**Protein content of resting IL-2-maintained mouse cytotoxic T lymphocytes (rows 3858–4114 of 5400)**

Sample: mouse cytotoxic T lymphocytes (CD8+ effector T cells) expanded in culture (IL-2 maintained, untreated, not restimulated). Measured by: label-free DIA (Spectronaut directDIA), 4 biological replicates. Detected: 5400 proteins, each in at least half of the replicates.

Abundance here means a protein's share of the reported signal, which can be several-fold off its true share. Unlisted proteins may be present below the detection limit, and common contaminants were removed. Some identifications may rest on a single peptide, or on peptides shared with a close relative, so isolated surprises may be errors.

gene	protein id	name	amount (ppm)
Rcn3	Q8BH97	Reticulocalbin-3	5.2
Polr2i	P60898	DNA-directed RNA polymerase II subunit RPB9	5.2
Cdc20	Q9JJ66	Cell division cycle protein 20 homolog	5.2
Zmynd8	A2A482	Zinc finger, MYND-type-containing 8	5.1
Vipas39	Q8BGQ1	Spermatogenesis-defective protein 39 homolog	5.1
Scfd2	Q8BTY8	Sec1 family domain-containing protein 2	5.1
Stam2	O88811	Signal transducing adapter molecule 2	5.1
Lyrm4	Q8K215	LYR motif-containing protein 4	5.1
Tab1	Q8CF89	TGF-beta-activated kinase 1 and MAP3K7-binding protein 1	5.1
Pole2	O54956	DNA polymerase epsilon subunit 2	5.1
Osbpl11	Q8CI95	Oxysterol-binding protein-related protein 11	5.1
Med20	Q9R0X0	Mediator of RNA polymerase II transcription subunit 20	5.1
Galnt12	Q8BGT9	Polypeptide N-acetylgalactosaminyltransferase 12	5.1
Ubl3	Q9Z2M6	Ubiquitin-like protein 3	5.1
Phf2	Q9WTU0	Lysine-specific demethylase PHF2	5.1
Cmc2	Q8K199	COX assembly mitochondrial protein 2 homolog	5.1
Odr4	Q4PJX1	Protein odr-4 homolog	5.1
Ccdc134	Q8C7V8	Coiled-coil domain-containing protein 134	5.1
Rsl24d1	Q99L28	Probable ribosome biogenesis protein RLP24	5.1
Rptor	Q8K4Q0	Regulatory-associated protein of mTOR	5.1
Timmdc1	Q8BUY5	Complex I assembly factor TIMMDC1, mitochondrial	5.1
Brd7	O88665	Bromodomain-containing protein 7	5.1
Gtf2h4	O70422	General transcription factor IIH subunit 4	5.1
Tex30	Q3TUU5	Testis-expressed protein 30	5.1
Mapre2	Q8R001	Microtubule-associated protein RP/EB family member 2	5.1
Zmat2	Q9CPW7	Zinc finger matrin-type protein 2	5.1
Rnf2	Q9CQJ4	E3 ubiquitin-protein ligase RING2	5.1
Kyat3	Q71RI9	Kynurenine--oxoglutarate transaminase 3	5.1
Romo1	P60603	Reactive oxygen species modulator 1	5
Eif1ad	Q3THJ3	Probable RNA-binding protein EIF1AD	5
Eif4enif1	Q9EST3	Eukaryotic translation initiation factor 4E transporter	5
Abcd3	P55096	ATP-binding cassette sub-family D member 3	5
Bnip1	Q6QD59	Vesicle transport protein SEC20	5
Hus1	Q8BQY8	Checkpoint protein HUS1	5
Ptp4a2	O70274	Protein tyrosine phosphatase type IVA 2	5
Q8R3Y5	Q8R3Y5	Uncharacterized protein C19orf47 homolog	5
Rassf1	Q99MK9	Ras association domain-containing protein 1	5
Trim56	Q80VI1	E3 ubiquitin-protein ligase TRIM56	5
Chrac1	Q9JKP8	Chromatin accessibility complex protein 1	5
Tsr2	Q8C8T8	Pre-rRNA-processing protein TSR2 homolog	5
Tarbp2	P97473	RISC-loading complex subunit TARBP2	5
Rad51	Q08297	DNA repair protein RAD51 homolog 1	5
Nop53	Q8BK35	Ribosome biogenesis protein NOP53	5
Akr1e2	Q9DCT1	1,5-anhydro-D-fructose reductase	5
Ptpre	P49446	Receptor-type tyrosine-protein phosphatase epsilon	5
Vsir	Q9D659	V-type immunoglobulin domain-containing suppressor of T-cell activation	5
Nfatc2ip	O09130	NFATC2-interacting protein	5
Pip4k2c	Q91XU3	Phosphatidylinositol 5-phosphate 4-kinase type-2 gamma	5
Chd1l	Q9CXF7	Chromodomain-helicase-DNA-binding protein 1-like	4.9
Usp36	B1AQJ2	Ubiquitin carboxyl-terminal hydrolase 36	4.9
Mpc2	Q9D023	Mitochondrial pyruvate carrier 2	4.9
Zyg11b	Q3UFS0	Protein zyg-11 homolog B	4.9
Cbr4	Q91VT4	3-oxoacyl-[acyl-carrier-protein] reductase	4.9
Cdkn1a	P39689	Cyclin-dependent kinase inhibitor 1	4.9
Thg1l	Q9CY52	Probable tRNA(His) guanylyltransferase	4.9
Usp8	Q80U87	Ubiquitin carboxyl-terminal hydrolase 8	4.9
Tbx21	Q9JKD8	T-box transcription factor TBX21	4.9
Crebrf	Q8CDG5	CREB3 regulatory factor	4.9
Naa16	Q9DBB4	N-alpha-acetyltransferase 16, NatA auxiliary subunit	4.9
Cdk2ap1	O35207	Cyclin-dependent kinase 2-associated protein 1	4.9
Smn1	P97801	Survival motor neuron protein	4.9
Trmt61a	Q80XC2	tRNA (adenine(58)-N(1))-methyltransferase catalytic subunit TRMT61A	4.9
Snx18	Q91ZR2	Sorting nexin-18	4.9
Lage3	Q9CR70	EKC/KEOPS complex subunit Lage3	4.9
Mrps11	Q9DCA2	Small ribosomal subunit protein uS11m	4.9
Rpf1	Q7TND5	Ribosome production factor 1	4.9
Ccnt1	Q9QWV9	Cyclin-T1	4.9
Rbm45	Q8BHN5	RNA-binding protein 45	4.9
Tdp2	Q9JJX7	Tyrosyl-DNA phosphodiesterase 2	4.9
Smarcd1	Q61466	SWI/SNF-related matrix-associated actin-dependent regulator of chromatin subfamily D member 1	4.9
Rnf7	Q9WTZ1	RING-box protein 2	4.8
Sgk3	Q9ERE3	Serine/threonine-protein kinase Sgk3	4.8
Mtmr9	Q9Z2D0	Myotubularin-related protein 9	4.8
Lat	O54957	Linker for activation of T-cells family member 1	4.8
Dpy19l1	A6X919	Protein C-mannosyl-transferase DPY19L1	4.8
Prkab1	Q9R078	5'-AMP-activated protein kinase subunit beta-1	4.8
Mt3	P28184	Metallothionein-3	4.8
Atf7ip	Q7TT18	Activating transcription factor 7-interacting protein 1	4.8
Tbc1d2b	Q3U0J8	TBC1 domain family member 2B	4.8
Sgpp1	Q9JI99	Sphingosine-1-phosphate phosphatase 1	4.8
Rock2	P70336	Rho-associated protein kinase 2	4.8
Gadd45gip1	Q9CR59	Large ribosomal subunit protein mL64	4.8
Emilin2	Q8K482	EMILIN-2	4.8
Lipa	Q9Z0M5	Lysosomal acid lipase/cholesteryl ester hydrolase	4.8
Gk	Q64516	Glycerol kinase	4.8
Vkorc1	Q9CRC0	Vitamin K epoxide reductase complex subunit 1	4.8
Rps6kb1	Q8BSK8	Ribosomal protein S6 kinase beta-1	4.8
Pvr	Q8K094	Poliovirus receptor	4.8
Lpcat4	Q6NVG1	Lysophospholipid acyltransferase LPCAT4	4.8
Agpat1	O35083	1-acyl-sn-glycerol-3-phosphate acyltransferase alpha	4.8
Commd9	Q8K2Q0	COMM domain-containing protein 9	4.8
Cdc45	Q9Z1X9	Cell division control protein 45 homolog	4.8
Naf1	Q3UMQ8	H/ACA ribonucleoprotein complex non-core subunit NAF1	4.8
Tsen34	Q8BMZ5	tRNA-splicing endonuclease subunit Sen34	4.8
Med24	Q99K74	Mediator of RNA polymerase II transcription subunit 24	4.8
Tmem254	P0DN89	Transmembrane protein 254	4.8
Wwp2	Q9DBH0	NEDD4-like E3 ubiquitin-protein ligase WWP2	4.8
Fkbp11	Q9D1M7	Peptidyl-prolyl cis-trans isomerase FKBP11	4.7
Becn1	O88597	Beclin-1	4.7
Fut8	Q9WTS2	Alpha-(1,6)-fucosyltransferase	4.7
Nfyb	P63139	Nuclear transcription factor Y subunit beta	4.7
Rlim	Q9WTV7	E3 ubiquitin-protein ligase RLIM	4.7
Trip10	Q8CJ53	Cdc42-interacting protein 4	4.7
Atg2b	Q80XK6	Autophagy-related protein 2 homolog B	4.7
Gdpgp1	Q3TLS3	GDP-D-glucose phosphorylase 1	4.7
Adam17	Q9Z0F8	Disintegrin and metalloproteinase domain-containing protein 17	4.7
Mkln1	O89050	Muskelin	4.7
Ankrd28	Q505D1	Serine/threonine-protein phosphatase 6 regulatory ankyrin repeat subunit A	4.7
Pnpo	Q91XF0	Pyridoxine-5'-phosphate oxidase	4.7
Cmtm6	Q9CZ69	CKLF-like MARVEL transmembrane domain-containing protein 6	4.7
Ppp1r21	Q3TDD9	Protein phosphatase 1 regulatory subunit 21	4.7
Wdr81	Q5ND34	WD repeat-containing protein 81	4.7
Irak4	Q8R4K2	Interleukin-1 receptor-associated kinase 4	4.7
Rabepk	Q8VCH5	Rab9 effector protein with kelch motifs	4.7
Mettl3	Q8C3P7	N(6)-adenosine-methyltransferase catalytic subunit METTL3	4.6
Slc50a1	Q9CXK4	Sugar transporter SWEET1	4.6
Tbc1d10a	P58802	TBC1 domain family member 10A	4.6
Borcs5	Q9D920	BLOC-1-related complex subunit 5	4.6
Brap	Q99MP8	BRCA1-associated protein	4.6
Ptges2	Q8BWM0	Prostaglandin E synthase 2	4.6
Dlg1	Q811D0	Disks large homolog 1	4.6
Nsmce3	Q9CPR8	Non-structural maintenance of chromosomes element 3 homolog	4.6
Rgs19	Q9CX84	Regulator of G-protein signaling 19	4.6
Mrps25	Q9D125	Small ribosomal subunit protein mS25	4.6
Tut7	Q5BLK4	Terminal uridylyltransferase 7	4.6
Ncaph2	Q8BSP2	Condensin-2 complex subunit H2	4.6
Uxs1	Q91XL3	UDP-glucuronic acid decarboxylase 1	4.6
Slc7a6os	Q7TPE5	Probable RNA polymerase II nuclear localization protein SLC7A6OS	4.6
Laptm5	Q61168	Lysosomal-associated transmembrane protein 5	4.6
Gpalpp1	Q69ZC8	GPALPP motifs-containing protein 1	4.6
Hsd11b1	P50172	11-beta-hydroxysteroid dehydrogenase 1	4.6
Dgat1	Q9Z2A7	Diacylglycerol O-acyltransferase 1	4.6
Cdan1	Q8CC12	Codanin-1	4.5
Tprkb	Q8QZZ7	EKC/KEOPS complex subunit Tprkb	4.5
Acot2	Q9QYR9	Acyl-coenzyme A thioesterase 2, mitochondrial	4.5
Clpb	Q60649	Mitochondrial disaggregase	4.5
Ggact	Q923B0	Gamma-glutamylaminecyclotransferase	4.5
Cox15	Q8BJ03	Heme A synthase COX15	4.5
Pea15	Q62048	Astrocytic phosphoprotein PEA-15	4.5
Rmdn1	Q9DCV4	Regulator of microtubule dynamics protein 1	4.5
Pag1	Q3U1F9	Phosphoprotein associated with glycosphingolipid-enriched microdomains 1	4.5
Gem	P55041	GTP-binding protein GEM	4.5
Csnk1g2	Q8BVP5	Casein kinase I isoform gamma-2	4.5
Rnf31	Q924T7	E3 ubiquitin-protein ligase RNF31	4.5
Poglut2	Q9JHP7	Protein O-glucosyltransferase 2	4.5
Snip1	Q8BIZ6	Smad nuclear-interacting protein 1	4.5
Klf13	Q9JJZ6	Krueppel-like factor 13	4.5
Swi5	Q8K3D3	DNA repair protein SWI5 homolog	4.5
Ubl7	Q91W67	Ubiquitin-like protein 7	4.4
Anapc7	Q9WVM3	Anaphase-promoting complex subunit 7	4.4
Hikeshi	Q9DD02	Protein Hikeshi	4.4
Ddb2	Q99J79	DNA damage-binding protein 2	4.4
Ksr1	Q61097	Kinase suppressor of Ras 1	4.4
Taf10	Q8K0H5	Transcription initiation factor TFIID subunit 10	4.4
Tmco6	Q8BQX5	Transmembrane and coiled-coil domain-containing protein 6	4.4
Prkdc	P97313	DNA-dependent protein kinase catalytic subunit	4.4
Clcc1	Q99LI2	Chloride channel CLIC-like protein 1	4.4
Elf2	Q9JHC9	ETS-related transcription factor Elf-2	4.4
Ciz1	Q3UUV0	CDKN1A-interacting zinc finger protein 1	4.4
Etv6	P97360	Transcription factor ETV6	4.4
Sike1	Q9CPR7	Suppressor of IKBKE 1	4.4
Nde1	Q9CZA6	Nuclear distribution protein nudE homolog 1	4.4
Mecp2	Q9Z2D6	Methyl-CpG-binding protein 2	4.4
Cand2	Q6ZQ73	Cullin-associated NEDD8-dissociated protein 2	4.4
Tor2a	Q8R1J9	Torsin-2A	4.4
Ehhadh	Q9DBM2	Peroxisomal bifunctional enzyme	4.4
Trappc12	Q8K2L8	Trafficking protein particle complex subunit 12	4.4
Srd5a3	Q9WUP4	Polyprenal reductase	4.3
Cog8	Q9JJA2	Conserved oligomeric Golgi complex subunit 8	4.3
Tcf25	Q8R3L2	Ribosome quality control complex subunit TCF25	4.3
Alkbh3	Q8K1E6	Alpha-ketoglutarate-dependent dioxygenase alkB homolog 3	4.3
Tm9sf1	Q9DBU0	Transmembrane 9 superfamily member 1	4.3
Rrp8	Q9DB85	Ribosomal RNA-processing protein 8	4.3
Rab19	P35294	Ras-related protein Rab-19	4.3
Cstf2t	Q8C7E9	Cleavage stimulation factor subunit 2 tau variant	4.3
Adissp	Q9D1K7	Adipose-secreted signaling protein	4.3
Spryd4	Q91WK1	SPRY domain-containing protein 4	4.3
Znf511	Q6P0X2	Zinc finger protein 511	4.3
Bid	P70444	BH3-interacting domain death agonist	4.3
Nit1	Q8VDK1	Deaminated glutathione amidase	4.3
Rnf13	O54965	E3 ubiquitin-protein ligase RNF13	4.3
Osbpl9	A2A8Z1	Oxysterol-binding protein-related protein 9	4.3
Serhl	Q9EPB5	Serine hydrolase-like protein	4.3
Myh14	Q6URW6	Myosin-14	4.3
Pias1	O88907	E3 SUMO-protein ligase PIAS1	4.2
Ccr7	P47774	C-C chemokine receptor type 7	4.2
Nsmce4a	G3XA30	Non-structural maintenance of chromosomes element 4	4.2
Nat2	P50295	Arylamine N-acetyltransferase 2	4.2
Ctla4	P09793	Cytotoxic T-lymphocyte protein 4	4.2
Slc39a6	Q8C145	Zinc transporter ZIP6	4.2
Cdc27	A2A6Q5	Cell division cycle protein 27 homolog	4.2
Scin	Q60604	Scinderin	4.2
Sap30	O88574	Histone deacetylase complex subunit SAP30	4.2
Hars2	Q99KK9	Histidine--tRNA ligase, mitochondrial	4.2
Bcl2l13	P59017	Bcl-2-like protein 13	4.2
Sirt7	Q8BKJ9	NAD-dependent protein deacetylase sirtuin-7	4.2
Aldh4a1	Q8CHT0	Delta-1-pyrroline-5-carboxylate dehydrogenase, mitochondrial	4.2
Prkra	Q9WTX2	Interferon-inducible double-stranded RNA-dependent protein kinase activator A	4.2
Poglut1	Q8BYB9	Protein O-glucosyltransferase 1	4.2
Exoc1	Q8R3S6	Exocyst complex component 1	4.2
Rnasek	Q8K3C0	Ribonuclease kappa	4.2
Vma12	Q5SYH2	Vacuolar ATPase assembly protein VMA12	4.2
Cyp11a1	Q9QZ82	Cholesterol side-chain cleavage enzyme, mitochondrial	4.2
Mthfs	Q9D110	5-formyltetrahydrofolate cyclo-ligase	4.2
Tamm41	Q3TUH1	Phosphatidate cytidylyltransferase, mitochondrial	4.1
Bpnt2	Q80V26	Golgi-resident adenosine 3',5'-bisphosphate 3'-phosphatase	4.1
Fgfr1op2	Q9CRA9	FGFR1 oncogene partner 2 homolog	4.1
Nol12	Q8BG17	Nucleolar protein 12	4.1
Ep300	B2RWS6	Histone acetyltransferase p300	4.1
Dph1	Q5NCQ5	2-(3-amino-3-carboxypropyl)histidine synthase subunit 1	4.1
Coq9	Q8K1Z0	Ubiquinone biosynthesis protein COQ9, mitochondrial	4.1
Hexa	P29416	Beta-hexosaminidase subunit alpha	4.1
Tent4b	Q68ED3	Terminal nucleotidyltransferase 4B	4.1
Commd6	Q3V4B5	COMM domain-containing protein 6	4.1
Golm1	Q91XA2	Golgi membrane protein 1	4.1
Mef2d	Q63943	Myocyte-specific enhancer factor 2D	4.1
Rsrc2	A2RTL5	Arginine/serine-rich coiled-coil protein 2	4.1
Cenpa	O35216	Histone H3-like centromeric protein A	4.1
Sytl2	Q99N50	Synaptotagmin-like protein 2	4.1
Retreg2	Q6NS82	Reticulophagy regulator 2	4.1
Mrpl28	Q9D1B9	Large ribosomal subunit protein bL28m	4.1
Ciao2b	Q9D187	Cytosolic iron-sulfur assembly component 2B	4.1
Zzef1	Q5SSH7	Zinc finger ZZ-type and EF-hand domain-containing protein 1	4
Derpc	P0CG14	Decreased expression in renal and prostate cancer protein	4
Ergic3	Q9CQE7	Endoplasmic reticulum-Golgi intermediate compartment protein 3	4
Rsrc1	Q9DBU6	Serine/Arginine-related protein 53	4
Fbxo6	Q9QZN4	F-box only protein 6	4
Ano10	Q8BH79	Anoctamin-10	4
Plin2	P43883	Perilipin-2	4
Tgs1	Q923W1	Trimethylguanosine synthase	4
Dpy30	Q99LT0	Protein dpy-30 homolog	4
Slc38a2	Q8CFE6	Sodium-coupled neutral amino acid symporter 2	4
Tnfrsf4	P47741	Tumor necrosis factor receptor superfamily member 4	4
G6pc3	Q6NSQ9	Glucose-6-phosphatase 3	4
Sephs2	P97364	Selenide, water dikinase 2	4
Saraf	Q8R3Q0	Store-operated calcium entry-associated regulatory factor	4
Mmut	P16332	Methylmalonyl-CoA mutase, mitochondrial	4
Pex11b	Q9Z210	Peroxisomal membrane protein 11B	4
Dapk2	Q8VDF3	Death-associated protein kinase 2	3.9
Fam111a	Q9D2L9	Serine protease FAM111A	3.9
Gbp5	Q8CFB4	Guanylate-binding protein 5	3.9
Rnf14	Q9JI90	E3 ubiquitin-protein ligase RNF14	3.9
Cish	Q62225	Cytokine-inducible SH2-containing protein	3.9
Sp3	O70494	Transcription factor Sp3	3.9
Arhgap6	O54834	Rho GTPase-activating protein 6	3.9
Ccdc51	Q3URS9	Mitochondrial potassium channel	3.9
Smad3	Q8BUN5	Mothers against decapentaplegic homolog 3	3.9
Upf3b	Q3ULL6	UPF3 regulator of nonsense transcripts homolog B (yeast)	3.9
Hsdl1	Q8BTX9	Inactive hydroxysteroid dehydrogenase-like protein 1	3.9
Stap1	Q9JM90	Signal-transducing adaptor protein 1	3.9
Rsbn1l	D3Z0K6	Round spermatid basic protein 1-like	3.9
C1galt1	Q9JJ06	Glycoprotein-N-acetylgalactosamine 3-beta-galactosyltransferase 1	3.9
Rnf181	Q9CY62	E3 ubiquitin-protein ligase RNF181	3.9
Qtrt2	B8ZXI1	Queuine tRNA-ribosyltransferase accessory subunit 2	3.9
B4galt1	P15535	Beta-1,4-galactosyltransferase 1	3.9
Crk	Q64010	Adapter molecule crk	3.9
Ppp1r11	Q8K1L5	E3 ubiquitin-protein ligase PPP1R11	3.9